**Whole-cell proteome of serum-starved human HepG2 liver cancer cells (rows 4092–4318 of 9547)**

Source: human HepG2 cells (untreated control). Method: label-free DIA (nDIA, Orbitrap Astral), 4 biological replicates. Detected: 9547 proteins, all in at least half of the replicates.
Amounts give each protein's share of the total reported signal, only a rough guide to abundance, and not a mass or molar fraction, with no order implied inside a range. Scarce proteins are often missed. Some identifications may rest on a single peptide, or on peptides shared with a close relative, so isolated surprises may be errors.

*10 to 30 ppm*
ABRAXAS2 (BRISC complex subunit Abraxas 2) [Q15018]; ADNP (Activity-dependent neuroprotector homeobox protein) [Q9H2P0]; AGTRAP (Type-1 angiotensin II receptor-associated protein) [Q6RW13]; AIDA (Axin interactor, dorsalization-associated protein) [Q96BJ3]; AKAP9 (A-kinase anchor protein 9) [Q99996]; ALG6 (Dolichyl pyrophosphate Man9GlcNAc2 alpha-1,3-glucosyltransferase) [Q9Y672]; ALG9 (Alpha-1,2-mannosyltransferase ALG9) [Q9H6U8]; ANAPC1 (Anaphase-promoting complex subunit 1) [Q9H1A4]; ANAPC4 (Anaphase-promoting complex subunit 4) [Q9UJX5]; AP1G2 (AP-1 complex subunit gamma-like 2) [O75843]; ARHGAP5 (Rho GTPase-activating protein 5) [Q13017]; ARID1B (AT-rich interactive domain-containing protein 1B) [Q8NFD5]; AS3MT (Arsenite methyltransferase) [Q9HBK9]; ASDURF (ASNSD1 upstream open reading frame protein) [L0R819]; ASF1A (Histone chaperone ASF1A) [Q9Y294]; ATAD2B (ATPase family AAA domain-containing protein 2B) [Q9ULI0]; ATG5 (Autophagy protein 5) [Q9H1Y0]; BAZ1A (Bromodomain adjacent to zinc finger domain protein 1A) [Q9NRL2]; BLTP3A (Bridge-like lipid transfer protein family member 3A) [Q6BDS2]; CA13 (Carbonic anhydrase 13) [Q8N1Q1]; CASTOR1 (Cytosolic arginine sensor for mTORC1 subunit 1) [Q8WTX7]; CBL (E3 ubiquitin-protein ligase CBL) [P22681]; CCDC137 (Coiled-coil domain-containing protein 137) [Q6PK04]; CCDC9 (Coiled-coil domain-containing protein 9) [Q9Y3X0].
CD276 (CD276 antigen) [Q5ZPR3]; CDK4 (Cyclin-dependent kinase 4) [P11802]; CENPB (Major centromere autoantigen B) [P07199]; CERT1 (Ceramide transfer protein) [Q9Y5P4]; CETN1 (Centrin-1) [Q12798]; CHCHD6 (MICOS complex subunit MIC25) [Q9BRQ6]; CHMP2B (Charged multivesicular body protein 2b) [Q9UQN3]; CIAO2A (Cytosolic iron-sulfur assembly component 2A) [Q9H5X1]; CLCC1 (Chloride channel CLIC-like protein 1) [Q96S66]; CLCN7 (H(+)/Cl(-) exchange transporter 7) [P51798]; CLDN6 (Claudin-6) [P56747]; COX15 (Heme A synthase COX15) [Q7KZN9]; CREG1 (Protein CREG1) [O75629]; CSNK1E (Casein kinase I isoform epsilon) [P49674]; CTDNEP1 (CTD nuclear envelope phosphatase 1) [O95476]; CTDP1 (RNA polymerase II subunit A C-terminal domain phosphatase) [Q9Y5B0]; CTNNBIP1 (Beta-catenin-interacting protein 1) [Q9NSA3]; CUSTOS (Protein CUSTOS) [Q96C57]; CYTH2 (Cytohesin-2) [Q99418]; DCP1A (mRNA-decapping enzyme 1A) [Q9NPI6]; DGAT1 (Diacylglycerol O-acyltransferase 1) [O75907]; DNAAF10 (Dynein axonemal assembly factor 10) [Q96MX6]; DNAJC13 (DnaJ homolog subfamily C member 13) [O75165]; DNAJC17 (DnaJ homolog subfamily C member 17) [Q9NVM6].
EGLN1 (Egl nine homolog 1) [Q9GZT9]; ELMO2 (Engulfment and cell motility protein 2) [Q96JJ3]; EML2 (Echinoderm microtubule-associated protein-like 2) [O95834]; ENTPD5 (Nucleoside diphosphate phosphatase ENTPD5) [O75356]; ERBB2 (Receptor tyrosine-protein kinase erbB-2) [P04626]; ESRP2 (Epithelial splicing regulatory protein 2) [Q9H6T0]; EXOC6 (Exocyst complex component 6) [Q8TAG9]; EXOC8 (Exocyst complex component 8) [Q8IYI6]; FAM8A1 (Protein FAM8A1) [Q9UBU6]; FKBP14 (Peptidyl-prolyl cis-trans isomerase FKBP14) [Q9NWM8]; GFM2 (Ribosome-releasing factor 2, mitochondrial) [Q969S9]; GIPC2 (PDZ domain-containing protein GIPC2) [Q8TF65]; GMEB2 (Glucocorticoid modulatory element-binding protein 2) [Q9UKD1]; GOLGA3 (Golgin subfamily A member 3) [Q08378]; GOLGA4 (Golgin subfamily A member 4) [Q13439]; GOLIM4 (Golgi integral membrane protein 4) [O00461]; GPATCH11 (G patch domain-containing protein 11) [Q8N954]; GPR107 (Protein GPR107) [Q5VW38]; GRK2 (Beta-adrenergic receptor kinase 1) [P25098]; GSKIP (GSK3B-interacting protein) [Q9P0R6]; GTF2A2 (Transcription initiation factor IIA subunit 2) [P52657]; GTF2E1 (General transcription factor IIE subunit 1) [P29083]; HELLS (Lymphoid-specific helicase) [Q9NRZ9]; HESX1 (Homeobox expressed in ES cells 1) [Q9UBX0].
HIP1R (Huntingtin-interacting protein 1-related protein) [O75146]; HLTF (Helicase-like transcription factor) [Q14527]; HPN (Serine protease hepsin) [P05981]; HSPG2 (Basement membrane-specific heparan sulfate proteoglycan core protein) [P98160]; IFIT5 (Interferon-induced protein with tetratricopeptide repeats 5) [Q13325]; IL1RAP (Interleukin-1 receptor accessory protein) [Q9NPH3]; INPP1 (Inositol polyphosphate 1-phosphatase) [P49441]; INTS4 (Integrator complex subunit 4) [Q96HW7]; INTS9 (Integrator complex subunit 9) [Q9NV88]; IRF2BP1 (Interferon regulatory factor 2-binding protein 1) [Q8IU81]; ITM2C (Integral membrane protein 2C) [Q9NQX7]; ITPRID2 (Protein ITPRID2) [P28290]; KANK1 (KN motif and ankyrin repeat domain-containing protein 1) [Q14678]; KIF13A (Kinesin-like protein KIF13A) [Q9H1H9]; KIF2C (Kinesin-like protein KIF2C) [Q99661]; KIF4A (Chromosome-associated kinesin KIF4A) [O95239]; LLGL1 (Lethal(2) giant larvae protein homolog 1) [Q15334]; LMCD1 (LIM and cysteine-rich domains protein 1) [Q9NZU5]; LZTFL1 (Leucine zipper transcription factor-like protein 1) [Q9NQ48]; MAD1L1 (Mitotic spindle assembly checkpoint protein MAD1) [Q9Y6D9]; MAP2K4 (Dual specificity mitogen-activated protein kinase kinase 4) [P45985]; MCMBP (Mini-chromosome maintenance complex-binding protein) [Q9BTE3]; MDC1 (Mediator of DNA damage checkpoint protein 1) [Q14676]; MED12 (Mediator of RNA polymerase II transcription subunit 12) [Q93074].
METTL17 (Ribosome assembly protein METTL17, mitochondrial) [Q9H7H0]; METTL26 (Methyltransferase-like 26) [Q96S19]; METTL5 (rRNA N(6)-adenosine-methyltransferase METTL5) [Q9NRN9]; MKRN2 (E3 ubiquitin-protein ligase makorin-2) [Q9H000]; MNAT1 (CDK-activating kinase assembly factor MAT1) [P51948]; MOSPD2 (Motile sperm domain-containing protein 2) [Q8NHP6]; MPHOSPH8 (M-phase phosphoprotein 8) [Q99549]; MRFAP1 (MORF4 family-associated protein 1) [Q9Y605]; MSH3 (DNA mismatch repair protein Msh3) [P20585]; MSN (Moesin) [P26038]; MYO6 (Unconventional myosin-VI) [Q9UM54]; NAA20 (N-alpha-acetyltransferase 20) [P61599]; NAA35 (N-alpha-acetyltransferase 35, NatC auxiliary subunit) [Q5VZE5]; NAA40 (N-alpha-acetyltransferase 40) [Q86UY6]; NDST3 (Bifunctional heparan sulfate N-deacetylase/N-sulfotransferase 3) [O95803]; NECAP1 (Adaptin ear-binding coat-associated protein 1) [Q8NC96]; NFKB2 (Nuclear factor NF-kappa-B p100 subunit) [Q00653]; NLRX1 (NLR family member X1) [Q86UT6]; NME3 (Nucleoside diphosphate kinase 3) [Q13232]; NT5DC3 (5'-nucleotidase domain-containing protein 3) [Q86UY8]; NUDCD3 (NudC domain-containing protein 3) [Q8IVD9]; OBSL1 (Obscurin-like protein 1) [O75147]; OSBPL2 (Oxysterol-binding protein-related protein 2) [Q9H1P3]; OTUD1 (OTU domain-containing protein 1) [Q5VV17].
PACS1 (Phosphofurin acidic cluster sorting protein 1) [Q6VY07]; PALM2AKAP2 (PALM2-AKAP2 fusion protein) [Q9Y2D5]; PARD6G (Partitioning defective 6 homolog gamma) [Q9BYG4]; PHKA2 (Phosphorylase b kinase regulatory subunit alpha, liver isoform) [P46019]; PHKB (Phosphorylase b kinase regulatory subunit beta) [Q93100]; PIP4K2A (Phosphatidylinositol 5-phosphate 4-kinase type-2 alpha) [P48426]; PLK1 (Serine/threonine-protein kinase PLK1) [P53350]; PML (Protein PML) [P29590]; PNISR (Arginine/serine-rich protein PNISR) [Q8TF01]; POLR3B (DNA-directed RNA polymerase III subunit RPC2) [Q9NW08]; POLR3C (DNA-directed RNA polymerase III subunit RPC3) [Q9BUI4]; POU2F1 (POU domain, class 2, transcription factor 1) [P14859]; PPFIA1 (Liprin-alpha-1) [Q13136]; PPIP5K2 (Inositol hexakisphosphate and diphosphoinositol-pentakisphosphate kinase 2) [O43314]; PPP2CB (Serine/threonine-protein phosphatase 2A catalytic subunit beta isoform) [P62714]; PPP6R1 (Serine/threonine-protein phosphatase 6 regulatory subunit 1) [Q9UPN7]; PRKCI (Protein kinase C iota type) [P41743]; PTCD1 (Pentatricopeptide repeat-containing protein 1, mitochondrial) [O75127]; QRICH1 (Transcriptional regulator QRICH1) [Q2TAL8]; RAB27A (Ras-related protein Rab-27A) [P51159]; RALGAPB (Ral GTPase-activating protein subunit beta) [Q86X10]; RANBP9 (Ran-binding protein 9) [Q96S59]; RAP2C (Ras-related protein Rap-2c) [Q9Y3L5]; RASA1 (Ras GTPase-activating protein 1) [P20936].
RBM15B (Putative RNA-binding protein 15B) [Q8NDT2]; RBM38 (RNA-binding protein 38) [Q9H0Z9]; RBP1 (Retinol-binding protein 1) [P09455]; RBPJ (Recombining binding protein suppressor of hairless) [Q06330]; REPS1 (RalBP1-associated Eps domain-containing protein 1) [Q96D71]; RHBDD2 (Rhomboid domain-containing protein 2) [Q6NTF9]; RNF149 (E3 ubiquitin-protein ligase RNF149) [Q8NC42]; RNF214 (RING finger protein 214) [Q8ND24]; RPP14 (Ribonuclease P protein subunit p14) [O95059]; RSAD1 (Radical S-adenosyl methionine domain-containing protein 1, mitochondrial) [Q9HA92]; RSF1 (Remodeling and spacing factor 1) [Q96T23]; S100A1 (Protein S100-A1) [P23297]; SDHD (Succinate dehydrogenase [ubiquinone] cytochrome b small subunit, mitochondrial) [O14521]; SERPINB8 (Serpin B8) [P50452]; SFT2D3 (Vesicle transport protein SFT2C) [Q587I9]; SH3GLB2 (Endophilin-B2) [Q9NR46]; SHANK2 (SH3 and multiple ankyrin repeat domains protein 2) [Q9UPX8]; SHC1 (SHC-transforming protein 1) [P29353]; SHOC2 (Leucine-rich repeat protein SHOC-2) [Q9UQ13]; SLAIN2 (SLAIN motif-containing protein 2) [Q9P270]; SLC12A7 (Solute carrier family 12 member 7) [Q9Y666]; SLC27A1 (Long-chain fatty acid transport protein 1) [Q6PCB7]; SLC35C1 (GDP-fucose transporter 1) [Q96A29]; SMAD2 (Mothers against decapentaplegic homolog 2) [Q15796].
SMG8 (Nonsense-mediated mRNA decay factor SMG8) [Q8ND04]; SMLR1 (Small leucine-rich protein 1) [H3BR10]; SNX29 (Sorting nexin-29) [Q8TEQ0]; SOWAHC (Ankyrin repeat domain-containing protein SOWAHC) [Q53LP3]; SPART (Spartin) [Q8N0X7]; SPATA20 (Spermatogenesis-associated protein 20) [Q8TB22]; SPG21 (Maspardin) [Q9NZD8]; SPTB (Spectrin beta chain, erythrocytic) [P11277]; SPTLC3 (Serine palmitoyltransferase 3) [Q9NUV7]; STAM2 (Signal transducing adapter molecule 2) [O75886]; STAU2 (Double-stranded RNA-binding protein Staufen homolog 2) [Q9NUL3]; STEAP3 (Metalloreductase STEAP3) [Q658P3]; STK10 (Serine/threonine-protein kinase 10) [O94804]; STK3 (Serine/threonine-protein kinase 3) [Q13188]; STK4 (Serine/threonine-protein kinase 4) [Q13043]; STXBP1 (Syntaxin-binding protein 1) [P61764]; SUGP1 (SURP and G-patch domain-containing protein 1) [Q8IWZ8]; SUN1 (SUN domain-containing protein 1) [O94901]; SVIL (Supervillin) [O95425]; TAB1 (TGF-beta-activated kinase 1 and MAP3K7-binding protein 1) [Q15750]; TBC1D10B (TBC1 domain family member 10B) [Q4KMP7]; TBC1D17 (TBC1 domain family member 17) [Q9HA65]; TCEA2 (Transcription elongation factor A protein 2) [Q15560]; TGFBR3 (Transforming growth factor beta receptor type 3) [Q03167].
THADA (tRNA (32-2'-O)-methyltransferase regulator THADA) [Q6YHU6]; THOC7 (THO complex subunit 7) [Q6I9Y2]; TIMM10 (Mitochondrial import inner membrane translocase subunit Tim10) [P62072]; TIMM29 (Mitochondrial import inner membrane translocase subunit Tim29) [Q9BSF4]; TIMM9 (Mitochondrial import inner membrane translocase subunit Tim9) [Q9Y5J7]; TM7SF2 (Delta(14)-sterol reductase TM7SF2) [O76062]; TMED3 (Transmembrane emp24 domain-containing protein 3) [Q9Y3Q3]; TMEM120A (Transmembrane protein 120A) [Q9BXJ8]; TMEM41B (Transmembrane protein 41B) [Q5BJD5]; TMLHE (Trimethyllysine dioxygenase, mitochondrial) [Q9NVH6]; TOM1L1 (TOM1-like protein 1) [O75674]; TPX2 (Targeting protein for Xklp2) [Q9ULW0]; TRAPPC2L (Trafficking protein particle complex subunit 2-like protein) [Q9UL33]; TTI2 (TELO2-interacting protein 2) [Q6NXR4]; TUBAL3 (Tubulin alpha chain-like 3) [A6NHL2]; UBAP2 (Ubiquitin-associated protein 2) [Q5T6F2]; UBL5 (Ubiquitin-like protein 5) [Q9BZL1]; UGT2B10 (UDP-glucuronosyltransferase 2B10) [P36537]; UNC119B (Protein unc-119 homolog B) [A6NIH7]; UQCRH (Cytochrome b-c1 complex subunit 6, mitochondrial) [P07919]; UXS1 (UDP-glucuronic acid decarboxylase 1) [Q8NBZ7]; VEZF1 (Vascular endothelial zinc finger 1) [Q14119]; VPS33B (Vacuolar protein sorting-associated protein 33B) [Q9H267]; VPS51 (Vacuolar protein sorting-associated protein 51 homolog) [Q9UID3].
VRK2 (Serine/threonine-protein kinase VRK2) [Q86Y07]; WDR70 (WD repeat-containing protein 70) [Q9NW82]; XPC (DNA repair protein complementing XP-C cells) [Q01831]; XPO6 (Exportin-6) [Q96QU8]; YEATS4 (YEATS domain-containing protein 4) [O95619]; YIPF1 (Protein YIPF1) [Q9Y548]; YTHDC2 (3'-5' RNA helicase YTHDC2) [Q9H6S0]; ZMYM3 (Zinc finger MYM-type protein 3) [Q14202]; ZNF668 (Zinc finger protein 668) [Q96K58]; ZNF687 (Zinc finger protein 687) [Q8N1G0]; ZNF804B (Zinc finger protein 804B) [A4D1E1].